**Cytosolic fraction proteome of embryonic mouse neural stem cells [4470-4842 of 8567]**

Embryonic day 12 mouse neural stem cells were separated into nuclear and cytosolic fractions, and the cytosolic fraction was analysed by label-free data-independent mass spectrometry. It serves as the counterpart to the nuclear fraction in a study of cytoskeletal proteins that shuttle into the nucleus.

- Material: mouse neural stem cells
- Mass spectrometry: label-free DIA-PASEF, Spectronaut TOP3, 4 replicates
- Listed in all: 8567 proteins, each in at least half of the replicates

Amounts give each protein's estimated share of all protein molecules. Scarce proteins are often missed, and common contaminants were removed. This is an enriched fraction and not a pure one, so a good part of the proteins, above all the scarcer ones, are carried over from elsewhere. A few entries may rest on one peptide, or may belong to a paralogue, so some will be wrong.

| Gene name | Protein | Share (ppm) | Usual location |
| --- | --- | --- | --- |
| Rbck1 | RanBP-type and C3HC4-type zinc finger-containing protein 1 | 20 |  |
| Arhgap17 | Rho GTPase-activating protein 17 | 20 | membrane and cytoplasm |
| Rhot2 | Mitochondrial Rho GTPase 2 | 20 | mitochondrion |
| Tmed2 | Transmembrane emp24 domain-containing protein 2 | 20 | cytoplasmic vesicle membrane and cytoplasmic vesicle |
| Rnf138 | E3 ubiquitin-protein ligase RNF138 | 20 | chromosome |
| Tbp | TATA-box-binding protein | 20 | nucleus |
| Plekhj1 | Pleckstrin homology domain-containing family J member 1 | 20 |  |
| Stard10 | START domain-containing protein 10 | 20 | cell projection and cilium |
| Celf4 | CUGBP Elav-like family member 4 | 20 | nucleus and cytoplasm |
| Hdac4 | Histone deacetylase 4 | 20 | nucleus and cytoplasm |
| Fbxo33 | F-box only protein 33 | 20 |  |
| Creld2 | Protein disulfide isomerase Creld2 | 20 | endoplasmic reticulum |
| Fgd4 | FYVE, RhoGEF and PH domain-containing protein 4 | 20 | cytoplasm and cytoskeleton |
| Tamm41 | Phosphatidate cytidylyltransferase, mitochondrial | 20 | mitochondrion |
| Scnm1 | Sodium channel modifier 1 | 20 | nucleus and nucleoplasm |
| Dusp28 | Dual specificity phosphatase 28 | 20 |  |
| Fam83d | Protein FAM83D | 20 | cytoplasm and cytoskeleton |
| Wdr19 | WD repeat-containing protein 19 | 20 | cell projection and cilium |
| Actr3b | Actin-related protein 3B | 20 | cytoplasm and cytoskeleton |
| Ahi1 | Jouberin | 20 | cytoplasm and cytoskeleton |
| Polr1b | DNA-directed RNA polymerase I subunit RPA2 | 20 | nucleus and nucleolus |
| Mmadhc | Cobalamin trafficking protein CblD | 20 | cytoplasm and mitochondrion |
| Lamc1 | Laminin subunit gamma-1 | 20 | secreted and extracellular space |
| Tgfbrap1 | Transforming growth factor-beta receptor-associated protein 1 | 20 | cytoplasm and early endosome |
| Alg2 | Alpha-1,3/1,6-mannosyltransferase ALG2 | 20 | endoplasmic reticulum |
| Asb6 | Ankyrin repeat and SOCS box protein 6 | 20 | cytoplasm |
| Atp2b1 | Plasma membrane calcium-transporting ATPase 1 | 20 | cell membrane and basolateral cell membrane |
| Sfswap | Splicing factor, suppressor of white-apricot homolog | 20 | nucleus |
| Mrpl3 | Large ribosomal subunit protein uL3m | 19 | mitochondrion |
| Imp4 | U3 small nucleolar ribonucleoprotein protein IMP4 | 19 | nucleus and nucleolus |
| Fam89b | Leucine repeat adapter protein 25 | 19 | cytoplasm and cell projection |
| Nfkb1 | Nuclear factor NF-kappa-B p105 subunit | 19 | cytoplasm and nucleus |
| Ddx31 | ATP-dependent DNA helicase DDX31 | 19 | nucleus and nucleolus |
| Flnc | Filamin-C | 19 | cytoplasm and membrane |
| Nadk | NAD kinase | 19 |  |
| Mmut | Methylmalonyl-CoA mutase, mitochondrial | 19 | mitochondrion and cytoplasm |
| Meaf6 | Chromatin modification-related protein MEAF6 | 19 | nucleus and nucleolus |
| Hunk | Hormonally up-regulated neu tumor-associated kinase | 19 |  |
| Draxin | Draxin | 19 | secreted |
| Ak6 | Adenylate kinase isoenzyme 6 | 19 | cytoplasm and nucleus |
| Smg7 | Nonsense-mediated mRNA decay factor SMG7 | 19 | cytoplasm and nucleus |
| Ints15 | Integrator complex subunit 15 | 19 | nucleus and chromosome |
| Nog | Noggin | 19 | secreted |
| Cks2 | Cyclin-dependent kinases regulatory subunit 2 | 19 |  |
| Ung | Uracil-DNA glycosylase | 19 | mitochondrion and nucleus |
| Smim20 | Small integral membrane protein 20 | 19 | mitochondrion and secreted |
| Map7d2 | MAP7 domain-containing protein 2 | 19 | cytoplasm and cytoskeleton |
| Zcchc17 | Zinc finger CCHC domain-containing protein 17 | 19 | nucleus and nucleolus |
| Gtf2h2 | General transcription factor IIH subunit 2 | 19 | nucleus |
| Gpm6a | Neuronal membrane glycoprotein M6-a | 19 | cell membrane and cell projection |
| Hax1 | HCLS1-associated protein X-1 | 19 | mitochondrion and endoplasmic reticulum |
| Akt2 | RAC-beta serine/threonine-protein kinase | 19 | cytoplasm and nucleus |
| Usf1 | Upstream stimulatory factor 1 | 19 | nucleus |
| Smc5 | Structural maintenance of chromosomes protein 5 | 19 | nucleus and chromosome |
| Dennd11 | DENN domain-containing protein 11 | 19 |  |
| Chd6 | Chromodomain-helicase-DNA-binding protein 6 | 19 | nucleus and nucleoplasm |
| Zcrb1 | Zinc finger CCHC-type and RNA-binding motif-containing protein 1 | 19 | nucleus and nucleoplasm |
| Gorab | RAB6-interacting golgin | 19 | cytoplasm and Golgi |
| Pdcd2l | Programmed cell death protein 2-like | 19 |  |
| Mpc2 | Mitochondrial pyruvate carrier 2 | 19 | mitochondrion |
| Camk2d | Calcium/calmodulin-dependent protein kinase type II subunit delta | 19 | cell membrane and sarcolemma |
| Atp1b1 | Sodium/potassium-transporting ATPase subunit beta-1 | 19 | cell membrane and apical cell membrane |
| Slc25a25 | Mitochondrial adenyl nucleotide antiporter SLC25A25 | 19 | mitochondrion |
| Ncdn | Neurochondrin | 19 | cytoplasm and cytosol |
| Ppcdc | Phosphopantothenoylcysteine decarboxylase | 19 |  |
| Trmt12 | tRNA wybutosine-synthesizing protein 2 homolog | 19 |  |
| Arrb1 | Beta-arrestin-1 | 19 | cytoplasm and nucleus |
| LRWD1 | Leucine-rich repeat and WD repeat-containing protein 1 | 19 | nucleus and chromosome |
| Plcb1 | 1-phosphatidylinositol 4,5-bisphosphate phosphodiesterase beta-1 | 19 | nucleus and cytoplasm |
| Spata2 | Spermatogenesis-associated protein 2 | 19 | cytoplasm and nucleus |
| Bloc1s3 | Biogenesis of lysosome-related organelles complex 1 subunit 3 | 19 | cytoplasm |
| Helb | DNA helicase B | 19 | nucleus and cytoplasm |
| Stk25 | Serine/threonine-protein kinase 25 | 19 | cytoplasm and Golgi |
| Odc1 | Ornithine decarboxylase | 19 |  |
| Senp8 | Sentrin-specific protease 8 | 19 |  |
| Exog | Nuclease EXOG, mitochondrial | 19 | mitochondrion |
| Pf4 | Platelet factor 4 | 19 | secreted |
| Btbd9 | BTB/POZ domain-containing protein 9 | 19 |  |
| Mtatp6 | ATP synthase F(0) complex subunit a | 19 | mitochondrion |
| Itgb8 | Integrin beta-8 | 19 | cell membrane |
| Ppfia2 | Liprin-alpha-2 | 19 | cytoplasm and cell surface |
| Snx15 | Sorting nexin-15 | 19 | cytoplasm and membrane |
| Cacul1 | CDK2-associated and cullin domain-containing protein 1 | 19 |  |
| Dag1 | Dystroglycan 1 | 19 | secreted and extracellular space |
| Rdh11 | Retinol dehydrogenase 11 | 19 | endoplasmic reticulum |
| Cenpa | Histone H3-like centromeric protein A | 19 | nucleus and chromosome |
| Mrrf | Ribosome-recycling factor, mitochondrial | 19 | mitochondrion |
| Brwd3 | Bromodomain and WD repeat-containing protein 3 | 19 |  |
| Dnaja3 | DnaJ homolog subfamily A member 3, mitochondrial | 19 | mitochondrion and cytoplasm |
| Usp1 | Ubiquitin carboxyl-terminal hydrolase 1 | 19 | nucleus |
| Maz | Myc-associated zinc finger protein | 19 | nucleus |
| Cdk5rap2 | CDK5 regulatory subunit-associated protein 2 | 19 | cytoplasm and cytoskeleton |
| Stxbp6 | Syntaxin-binding protein 6 | 19 | cytoplasm and membrane |
| Rpain | RPA-interacting protein | 19 | nucleus |
| Firrm | FIGNL1-interacting regulator of recombination and mitosis | 19 | chromosome and centromere |
| Smg5 | Nonsense-mediated mRNA decay factor SMG5 | 19 | cytoplasm and nucleus |
| Dbt | Lipoamide acyltransferase component of branched-chain alpha-keto acid dehydrogenase complex, mitochondrial | 19 | mitochondrion |
| Rcor1 | REST corepressor 1 | 19 | nucleus |
| Rabgap1l | Rab GTPase-activating protein 1-like | 19 | early endosome and Golgi |
| Gga2 | ADP-ribosylation factor-binding protein GGA2 | 19 | Golgi and endosome membrane |
| Tenm4 | Teneurin-4 | 19 | cell membrane and cell projection |
| Chn1 | N-chimaerin | 19 |  |
| Faf2 | FAS-associated factor 2 | 19 | cytoplasm and lipid droplet |
| Mrpl34 | Large ribosomal subunit protein bL34m | 19 | mitochondrion |
| Ifrd1 | Interferon-related developmental regulator 1 | 19 |  |
| Ccdc88c | Protein Daple | 19 | cytoplasm and cell junction |
| Lhx2 | LIM/homeobox protein Lhx2 | 19 | nucleus |
| Tmpo | Lamina-associated polypeptide 2, isoforms beta/delta/epsilon/gamma | 19 | nucleus and chromosome |
| Rfx5 | DNA-binding protein Rfx5 | 19 | nucleus |
| Nme4 | Nucleoside diphosphate kinase, mitochondrial | 19 | mitochondrion |
| Nacad | NAC-alpha domain-containing protein 1 | 19 | cytoplasm and nucleus |
| Rundc1 | RUN domain-containing protein 1 | 19 |  |
| Mff | Mitochondrial fission factor | 19 | mitochondrion and peroxisome |
| Mre11 | Double-strand break repair protein MRE11 | 19 | nucleus and chromosome |
| Helz | Probable helicase with zinc finger domain | 19 | nucleus |
| Znf521 | Zinc finger protein 521 | 19 | nucleus |
| Kat8 | Histone acetyltransferase KAT8 | 19 | nucleus and chromosome |
| Lpcat1 | Lysophosphatidylcholine acyltransferase 1 | 19 | endoplasmic reticulum and Golgi |
| Trappc9 | Trafficking protein particle complex subunit 9 | 19 | Golgi and endoplasmic reticulum |
| Mrps24 | Small ribosomal subunit protein uS3m | 19 | mitochondrion |
| Tcf4 | Transcription factor 4 | 19 | nucleus |
| Aktip | AKT-interacting protein | 19 | cytoplasm and cell membrane |
| Vps13c | Intermembrane lipid transfer protein VPS13C | 19 | mitochondrion and lipid droplet |
| Mtres1 | Mitochondrial transcription rescue factor 1 | 19 | mitochondrion |
| Trim32 | E3 ubiquitin-protein ligase TRIM32 | 19 | cytoplasm |
| Mvb12b | Multivesicular body subunit 12B | 19 | endosome and late endosome membrane |
| Enc1 | Ectoderm-neural cortex protein 1 | 19 | nucleus and cytoplasm |
| Mtmr6 | Phosphatidylinositol-3,5-bisphosphate 3-phosphatase MTMR6 | 19 | cytoplasm and endoplasmic reticulum |
| Apmap | Adipocyte plasma membrane-associated protein | 19 | membrane |
| Ncoa5 | Nuclear receptor coactivator 5 | 19 | nucleus |
| Pfkp | ATP-dependent 6-phosphofructokinase, platelet type | 19 | cytoplasm |
| Pagr1a | PAXIP1-associated glutamate-rich protein 1A | 19 | nucleus |
| Itga5 | Integrin alpha-5 | 19 | cell membrane and cell junction |
| Klhl42 | Kelch-like protein 42 | 19 | cytoplasm and cytoskeleton |
| Fkbpl | FK506-binding protein-like | 19 |  |
| Asap1 | Arf-GAP with SH3 domain, ANK repeat and PH domain-containing protein 1 | 19 | cytoplasm and membrane |
| Pcnt | Pericentrin | 19 | cytoplasm and cytoskeleton |
| Tspyl4 | Testis-specific Y-encoded-like protein 4 | 18 |  |
| R3hcc1l | Coiled-coil domain-containing protein R3HCC1L | 18 |  |
| Sccpdh | Saccharopine dehydrogenase-like oxidoreductase | 18 |  |
| Rcl1 | RNA 3'-terminal phosphate cyclase-like protein | 18 | nucleus and nucleolus |
| Mon1b | Vacuolar fusion protein MON1 homolog B | 18 |  |
| Ttbk1 | Tau-tubulin kinase 1 | 18 | cytoplasm |
| Rassf1 | Ras association domain-containing protein 1 | 18 | cytoplasm and cytoskeleton |
| Castor2 | Cytosolic arginine sensor for mTORC1 subunit 2 | 18 | cytoplasm and cytosol |
| Grip1 | Glutamate receptor-interacting protein 1 | 18 | membrane and cytoplasmic vesicle |
| Reep6 | Receptor expression-enhancing protein 6 | 18 | endoplasmic reticulum and cytoplasmic vesicle |
| Cnn2 | Calponin-2 | 18 |  |
| Cbr4 | 3-oxoacyl-[acyl-carrier-protein] reductase | 18 | mitochondrion |
| Tm9sf3 | Transmembrane 9 superfamily member 3 | 18 | membrane |
| Tomm5 | Mitochondrial import receptor subunit TOM5 homolog | 18 | mitochondrion |
| Mbd3 | Methyl-CpG-binding domain protein 3 | 18 | nucleus and chromosome |
| Sp9 | Transcription factor Sp9 | 18 | nucleus |
| Yju2 | Splicing factor YJU2 | 18 | nucleus |
| Pik3ca | Phosphatidylinositol 4,5-bisphosphate 3-kinase catalytic subunit alpha isoform | 18 |  |
| Pik3r2 | Phosphatidylinositol 3-kinase regulatory subunit beta | 18 |  |
| Pgap1 | GPI inositol-deacylase | 18 | endoplasmic reticulum |
| Echdc1 | Ethylmalonyl-CoA decarboxylase | 18 | cytoplasm and cytosol |
| Peg3 | Paternally-expressed gene 3 protein | 18 | nucleus and cytoplasm |
| Siah1a | E3 ubiquitin-protein ligase SIAH1A | 18 | cytoplasm and nucleus |
| Znf668 | Zinc finger protein 668 | 18 | nucleus |
| Tmem222 | Transmembrane protein 222 | 18 | membrane and cell projection |
| Rnf31 | E3 ubiquitin-protein ligase RNF31 | 18 | cytoplasm |
| Tmco6 | Transmembrane and coiled-coil domain-containing protein 6 | 18 | membrane |
| Pi4k2a | Phosphatidylinositol 4-kinase type 2-alpha | 18 | Golgi and membrane raft |
| Gpatch2 | G patch domain-containing protein 2 | 18 | nucleus and nucleolus |
| App | Amyloid-beta precursor protein | 18 | cell membrane and membrane |
| Khnyn | Protein KHNYN | 18 |  |
| Ccbe1 | Collagen and calcium-binding EGF domain-containing protein 1 | 18 | secreted |
| Lpar1 | Lysophosphatidic acid receptor 1 | 18 | cell surface and cell membrane |
| Mrps21 | Small ribosomal subunit protein bS21m | 18 | mitochondrion |
| Sec61g | Protein transport protein Sec61 subunit gamma | 18 | endoplasmic reticulum |
| Meak7 | MTOR-associated protein MEAK7 | 18 | membrane and cytoplasm |
| Derl1 | Derlin-1 | 18 | endoplasmic reticulum |
| Hjurp | Holliday junction recognition protein | 18 | nucleus and nucleolus |
| Stxbp2 | Syntaxin-binding protein 2 | 18 |  |
| Pias2 | E3 SUMO-protein ligase PIAS2 | 18 | nucleus and pml body |
| Gprin1 | G protein-regulated inducer of neurite outgrowth 1 | 18 | cell membrane and cell projection |
| Kdm5b | Lysine-specific demethylase 5B | 18 | nucleus |
| Pan3 | PAN2-PAN3 deadenylation complex subunit Pan3 | 18 | cytoplasm and p-body |
| Mipep | Mitochondrial intermediate peptidase | 18 | mitochondrion |
| Flcn | Folliculin | 18 | lysosome and cytoplasm |
| Smim8 | Small integral membrane protein 8 | 18 | membrane |
| Card11 | Caspase recruitment domain-containing protein 11 | 18 | cytoplasm and membrane raft |
| Chchd1 | Small ribosomal subunit protein mS37 | 18 | mitochondrion and nucleus |
| Pdcd11 | Protein RRP5 homolog | 18 | nucleus and nucleolus |
| Polr3e | DNA-directed RNA polymerase III subunit RPC5 | 18 | nucleus |
| Mphosph10 | U3 small nucleolar ribonucleoprotein protein MPP10 | 18 | nucleus and nucleolus |
| Naa16 | N-alpha-acetyltransferase 16, NatA auxiliary subunit | 18 |  |
| Abt1 | Activator of basal transcription 1 | 18 | nucleus and nucleolus |
| Wdr41 | WD repeat-containing protein 41 | 18 | cytoplasm |
| Pgrmc2 | Membrane-associated progesterone receptor component 2 | 18 | membrane and nucleus |
| Hycc1 | Hyccin | 18 | cytoplasm and cytosol |
| Zwint | Outer kinetochore KNL1 complex subunit ZWINT | 18 | nucleus and chromosome |
| Nrde2 | Nuclear exosome regulator NRDE2 | 18 | nucleus and nucleolus |
| Mmachc | Cyanocobalamin reductase / alkylcobalamin dealkylase | 18 | cytoplasm and cytosol |
| Kazn | Kazrin | 18 | cell junction and nucleus |
| Nfkbia | NF-kappa-B inhibitor alpha | 18 | cytoplasm and nucleus |
| Pikfyve | 1-phosphatidylinositol 3-phosphate 5-kinase | 18 | endosome membrane and early endosome membrane |
| Lpp | Lipoma-preferred partner homolog | 18 | nucleus and cytoplasm |
| Lsm11 | U7 snRNA-associated Sm-like protein LSm11 | 18 | nucleus |
| Ccdc92 | Coiled-coil domain-containing protein 92 | 18 | cytoplasm and cytoskeleton |
| Fem1b | Protein fem-1 homolog B | 18 | cytoplasm and nucleus |
| Galnt2 | Polypeptide N-acetylgalactosaminyltransferase 2 | 18 | Golgi and secreted |
| Dhcr24 | Delta(24)-sterol reductase | 18 | endoplasmic reticulum and Golgi |
| Nsrp1 | Nuclear speckle splicing regulatory protein 1 | 18 | nucleus |
| Nfkbib | NF-kappa-B inhibitor beta | 18 | cytoplasm and nucleus |
| Bend5 | BEN domain-containing protein 5 | 18 |  |
| Cwf19l2 | CWF19-like protein 2 | 18 |  |
| Ptpru | Receptor-type tyrosine-protein phosphatase U | 18 | cell junction and cell membrane |
| Yipf3 | Protein YIPF3 | 18 | cell membrane and Golgi |
| P03987 | Ig gamma-3 chain C region | 18 | cell membrane and secreted |
| Dap3 | Small ribosomal subunit protein mS29 | 18 | mitochondrion |
| Mrps2 | Small ribosomal subunit protein uS2m | 18 | mitochondrion |
| Ints8 | Integrator complex subunit 8 | 18 | nucleus and chromosome |
| Txnrd2 | Thioredoxin reductase 2, mitochondrial | 18 | mitochondrion |
| Necap2 | Adaptin ear-binding coat-associated protein 2 | 18 | cytoplasmic vesicle and clathrin-coated vesicle membrane |
| Nsmce1 | Non-structural maintenance of chromosomes element 1 homolog | 18 | nucleus and chromosome |
| Nup98 | Nuclear pore complex protein Nup98-Nup96 | 18 | nucleus and nuclear pore complex |
| Fat4 | Protocadherin Fat 4 | 18 | membrane |
| Dhodh | Dihydroorotate dehydrogenase (quinone), mitochondrial | 18 | mitochondrion |
| Cfap410 | Cilia- and flagella-associated protein 410 | 18 | cell projection and cilium |
| Tomm7 | Mitochondrial import receptor subunit TOM7 homolog | 18 | mitochondrion |
| Fchsd2 | F-BAR and double SH3 domains protein 2 | 18 | cytoplasm and cell junction |
| Znf385a | Zinc finger protein 385A | 18 | cytoplasm and nucleus |
| Btg1 | Protein BTG1 | 18 |  |
| Dennd4c | DENN domain-containing protein 4C | 18 | cytoplasmic vesicle membrane and cell membrane |
| Dnajb4 | DnaJ homolog subfamily B member 4 | 18 | cytoplasm and cell membrane |
| Polr2m | DNA-directed RNA polymerase II subunit GRINL1A | 18 | nucleus |
| Sypl1 | Synaptophysin-like protein 1 | 18 | cytoplasmic vesicle membrane and melanosome |
| Phka2 | Phosphorylase b kinase regulatory subunit alpha, liver isoform | 18 | cell membrane |
| Wdr75 | WD repeat-containing protein 75 | 18 | nucleus and nucleolus |
| Tbc1d5 | TBC1 domain family member 5 | 18 | endosome membrane and cytoplasmic vesicle |
| Sh3glb1 | Endophilin-B1 | 18 | cytoplasm and Golgi |
| Pimreg | Protein PIMREG | 18 | nucleus and nucleolus |
| Rheb | GTP-binding protein Rheb | 18 | endomembrane system and lysosome |
| Apba3 | Amyloid-beta A4 precursor protein-binding family A member 3 | 18 | cytoplasm and perinuclear region |
| Anln | Anillin | 18 | nucleus and cytoplasm |
| Serpini1 | Neuroserpin | 18 | secreted and cytoplasmic vesicle |
| Spcs1 | Signal peptidase complex subunit 1 | 18 | endoplasmic reticulum |
| Cactin | Splicing factor Cactin | 18 | nucleus and cytoplasm |
| Wbp4 | WW domain-binding protein 4 | 18 | nucleus |
| Mpdu1 | Mannose-P-dolichol utilization defect 1 protein | 18 | membrane |
| Dtna | Dystrobrevin alpha | 18 | cytoplasm and synapse |
| Incenp | Inner centromere protein | 18 | chromosome and centromere |
| Fem1c | Protein fem-1 homolog C | 18 |  |
| Sfrp2 | Secreted frizzled-related protein 2 | 18 | secreted |
| Ssh1 | Protein phosphatase Slingshot homolog 1 | 18 | cytoplasm and cytoskeleton |
| Tox4 | TOX high mobility group box family member 4 | 18 | nucleus and chromosome |
| Rraga | Ras-related GTP-binding protein A | 18 | cytoplasm and nucleus |
| Yod1 | Ubiquitin thioesterase OTU1 | 18 | cytoplasm |
| Pisd | Phosphatidylserine decarboxylase proenzyme, mitochondrial | 18 | mitochondrion and cytoplasm |
| Surf6 | Surfeit locus protein 6 | 18 | nucleus and nucleoplasm |
| Klhl36 | Kelch-like protein 36 | 18 |  |
| Cog6 | Conserved oligomeric Golgi complex subunit 6 | 18 | Golgi |
| Arg1 | Arginase-1 | 18 | cytoplasm and cytoplasmic granule |
| Mcu | Calcium uniporter protein, mitochondrial | 18 | mitochondrion |
| Med12 | Mediator of RNA polymerase II transcription subunit 12 | 18 | nucleus |
| Phf8 | Histone lysine demethylase PHF8 | 18 | nucleus and nucleolus |
| Med25 | Mediator of RNA polymerase II transcription subunit 25 | 18 | nucleus |
| Srpra | Signal recognition particle receptor subunit alpha | 17 | endoplasmic reticulum |
| Ift46 | Intraflagellar transport protein 46 homolog | 17 | cytoplasm and cytoskeleton |
| Dcxr | L-xylulose reductase | 17 | membrane and apical cell membrane |
| Znf106 | Zinc finger protein 106 | 17 | nucleus and nucleolus |
| Pknox2 | Homeobox protein PKNOX2 | 17 | nucleus |
| Cry1 | Cryptochrome-1 | 17 | cytoplasm and nucleus |
| Pml | Protein PML | 17 | nucleus and nucleoplasm |
| P4ha1 | Prolyl 4-hydroxylase subunit alpha-1 | 17 | endoplasmic reticulum |
| Tmx4 | Thioredoxin-related transmembrane protein 4 | 17 | nucleus and endoplasmic reticulum |
| Sugp2 | SURP and G-patch domain-containing protein 2 | 17 | nucleus |
| Tmem131l | Transmembrane protein 131-like | 17 | cell membrane and endoplasmic reticulum |
| Phldb2 | Pleckstrin homology-like domain family B member 2 | 17 | cytoplasm and membrane |
| Pfkfb2 | 6-phosphofructo-2-kinase/fructose-2,6-bisphosphatase 2 | 17 |  |
| Mrpl27 | Large ribosomal subunit protein bL27m | 17 | mitochondrion |
| Znf148 | Zinc finger protein 148 | 17 | nucleus |
| Shank2 | SH3 and multiple ankyrin repeat domains protein 2 | 17 | apical cell membrane and cytoplasm |
| Prdm6 | Putative histone-lysine N-methyltransferase PRDM6 | 17 | nucleus |
| Bri3bp | BRI3-binding protein | 17 | mitochondrion |
| Mrpl14 | Large ribosomal subunit protein uL14m | 17 | mitochondrion |
| Trmu | Mitochondrial tRNA-specific 2-thiouridylase 1 | 17 | mitochondrion |
| Fbxo42 | F-box only protein 42 | 17 |  |
| Efr3b | Protein EFR3 homolog B | 17 | cell membrane and cytoplasm |
| Zeb1 | Zinc finger E-box-binding homeobox 1 | 17 | nucleus |
| Cpt2 | Carnitine O-palmitoyltransferase 2, mitochondrial | 17 | mitochondrion |
| Senp6 | Sentrin-specific protease 6 | 17 | nucleus |
| Polr3g | DNA-directed RNA polymerase III subunit RPC7 | 17 | nucleus and cytoplasm |
| Gps2 | G protein pathway suppressor 2 | 17 | nucleus and mitochondrion |
| Jmy | Junction-mediating and -regulatory protein | 17 | nucleus and cytoplasmic vesicle |
| Fignl1 | Fidgetin-like protein 1 | 17 | nucleus and cytoplasm |
| Tpp1 | Tripeptidyl-peptidase 1 | 17 | lysosome and melanosome |
| Dus4l | tRNA-dihydrouridine(20a/20b) synthase [NAD(P)+]-like | 17 |  |
| rp9 | Retinitis pigmentosa 9 protein homolog | 17 | nucleus |
| Ghitm | Growth hormone-inducible transmembrane protein | 17 | mitochondrion |
| Ddt | D-dopachrome decarboxylase | 17 | cytoplasm |
| Aggf1 | Angiogenic factor with G patch and FHA domains 1 | 17 | cytoplasm and secreted |
| Chac2 | Putative glutathione-specific gamma-glutamylcyclotransferase 2 | 17 | cytoplasm and cytosol |
| Sh3pxd2a | SH3 and PX domain-containing protein 2A | 17 | cytoplasm and cell projection |
| Fibp | Acidic fibroblast growth factor intracellular-binding protein | 17 | nucleus and endomembrane system |
| Ptpn1 | Tyrosine-protein phosphatase non-receptor type 1 | 17 | endoplasmic reticulum |
| Ubxn2b | UBX domain-containing protein 2B | 17 | nucleus and cytoplasm |
| Znf608 | Zinc finger protein 608 | 17 |  |
| Ehd3 | EH domain-containing protein 3 | 17 | recycling endosome membrane and cell membrane |
| Fhod3 | FH1/FH2 domain-containing protein 3 | 17 | cytoplasm and cytoskeleton |
| Cdh5 | Cadherin-5 | 17 | cell junction and adherens junction |
| Coq4 | Ubiquinone biosynthesis protein COQ4 homolog, mitochondrial | 17 | mitochondrion |
| Ssr4 | Translocon-associated protein subunit delta | 17 | endoplasmic reticulum |
| Rspo3 | R-spondin-3 | 17 | secreted |
| Igsf3 | Immunoglobulin superfamily member 3 | 17 | membrane |
| Med13 | Mediator of RNA polymerase II transcription subunit 13 | 17 | nucleus |
| Sugp1 | SURP and G-patch domain-containing protein 1 | 17 | nucleus |
| Acp2 | Lysosomal acid phosphatase | 17 | lysosome |
| Ttbk2 | Tau-tubulin kinase 2 | 17 | cell projection and cilium |
| Znf330 | Zinc finger protein 330 | 17 | nucleus and nucleolus |
| Lrp4 | Low-density lipoprotein receptor-related protein 4 | 17 | cell membrane |
| Etnk1 | Ethanolamine kinase 1 | 17 | cytoplasm |
| Vps8 | Vacuolar protein sorting-associated protein 8 homolog | 17 |  |
| Nbr1 | Next to BRCA1 gene 1 protein | 17 | cytoplasm and cytoplasmic vesicle |
| Riok3 | Serine/threonine-protein kinase RIO3 | 17 | cytoplasm |
| Vezt | Vezatin | 17 | cell membrane and cell projection |
| Hm13 | Signal peptide peptidase | 17 | endoplasmic reticulum and membrane |
| Stx8 | Syntaxin-8 | 17 | membrane |
| Tent4b | Terminal nucleotidyltransferase 4B | 17 | nucleus and nucleolus |
| Dnajb5 | DnaJ homolog subfamily B member 5 | 17 |  |
| Fez2 | Fasciculation and elongation protein zeta-2 | 17 |  |
| Sdc1 | Syndecan-1 | 17 | membrane and secreted |
| Abhd10 | Palmitoyl-protein thioesterase ABHD10, mitochondrial | 17 | mitochondrion |
| Paat | ATPase PAAT | 17 | cytoplasm and mitochondrion |
| Nup54 | Nuclear pore complex protein Nup54 | 17 | nucleus and nuclear pore complex |
| Znf146 | Zinc finger protein OZF | 17 | nucleus |
| Ranbp6 | Ran-binding protein 6 | 17 | cytoplasm and nucleus |
| Itm2b | Integral membrane protein 2B | 17 | Golgi and cell membrane |
| Slc29a1 | Equilibrative nucleoside transporter 1 | 17 | basolateral cell membrane and apical cell membrane |
| Mrpl13 | Large ribosomal subunit protein uL13m | 17 | mitochondrion |
| Sin3b | Paired amphipathic helix protein Sin3b | 17 | nucleus |
| Rb1cc1 | RB1-inducible coiled-coil protein 1 | 17 | nucleus and cytoplasm |
| Snupn | Snurportin-1 | 17 | nucleus and cytoplasm |
| Amt | Aminomethyltransferase, mitochondrial | 17 | mitochondrion |
| Stx6 | Syntaxin-6 | 17 | Golgi and recycling endosome membrane |
| Rab33a | Ras-related protein Rab-33A | 17 | cell membrane |
| Gabpb2 | GA-binding protein subunit beta-2 | 17 | nucleus |
| Snx8 | Sorting nexin-8 | 17 | early endosome membrane |
| Atrip | ATR-interacting protein | 17 | nucleus |
| Plekhh1 | Pleckstrin homology domain-containing family H member 1 | 17 |  |
| Cd151 | CD151 antigen | 17 | cell membrane |
| Srek1 | Splicing regulatory glutamine/lysine-rich protein 1 | 17 | nucleus |
| Nol4l | Nucleolar protein 4-like | 17 |  |
| Fgd1 | FYVE, RhoGEF and PH domain-containing protein 1 | 17 | cytoplasm and cell projection |
| Rpusd1 | RNA pseudouridylate synthase domain-containing protein 1 | 17 |  |
| Dnttip1 | Deoxynucleotidyltransferase terminal-interacting protein 1 | 17 | nucleus |
| Celsr1 | Cadherin EGF LAG seven-pass G-type receptor 1 | 17 | cell membrane |
| Bbs2 | BBSome complex member BBS2 | 17 | cell projection and cilium membrane |
| Atad5 | ATPase family AAA domain-containing protein 5 | 17 | nucleus |
| Pecr | Peroxisomal trans-2-enoyl-CoA reductase | 17 | peroxisome |
| Poglut2 | Protein O-glucosyltransferase 2 | 17 | endoplasmic reticulum |
| Srek1ip1 | Protein SREK1IP1 | 17 |  |
| Cog8 | Conserved oligomeric Golgi complex subunit 8 | 17 | Golgi |
| Rexo1 | RNA exonuclease 1 homolog | 17 | nucleus |
| Slc39a6 | Zinc transporter ZIP6 | 17 | cell membrane and cell projection |
| Dnm3 | Dynamin-3 | 17 | cytoplasm and cytoskeleton |
| Tppp | Tubulin polymerization-promoting protein | 17 | Golgi and cytoplasm |
| Ubxn4 | UBX domain-containing protein 4 | 17 | endoplasmic reticulum and nucleus |
| Znf423 | Zinc finger protein 423 | 17 | nucleus |
| Leng8 | Leukocyte receptor cluster member 8 homolog | 17 |  |
| Stag1 | Cohesin subunit SA-1 | 17 | nucleus and chromosome |
| Igfbp2 | Insulin-like growth factor-binding protein 2 | 17 | secreted |
| Cfap298 | Cilia- and flagella-associated protein 298 | 17 | cytoplasm and cytoskeleton |
| Dock6 | Dedicator of cytokinesis protein 6 | 17 | cytoplasm and perinuclear region |
| Galc | Galactocerebrosidase | 17 | lysosome |
| Trim16 | Tripartite motif-containing protein 16 | 17 | cytoplasm |
| Prox2 | Prospero homeobox protein 2 | 17 | nucleus |
| Unc13b | Protein unc-13 homolog B | 17 | cytoplasm and membrane |
| Pak4 | Serine/threonine-protein kinase PAK 4 | 17 | cytoplasm |
| Mrpl53 | Large ribosomal subunit protein mL53 | 17 | mitochondrion |